**ACTR5 Actin-related protein 5, Gallus gallus**

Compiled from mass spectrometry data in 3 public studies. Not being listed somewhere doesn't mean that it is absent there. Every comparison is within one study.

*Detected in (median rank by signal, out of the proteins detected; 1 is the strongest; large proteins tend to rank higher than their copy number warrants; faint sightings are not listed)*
  DT40 cells: #1900 of 5100 (2 studies, 1800 to 2100)
  midbrain: #3400 of 5800 (1 study)

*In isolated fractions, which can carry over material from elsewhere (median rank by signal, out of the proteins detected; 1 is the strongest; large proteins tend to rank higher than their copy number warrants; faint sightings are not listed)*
  DT40 cells, chromatin: #1100 of 4200 (1 study)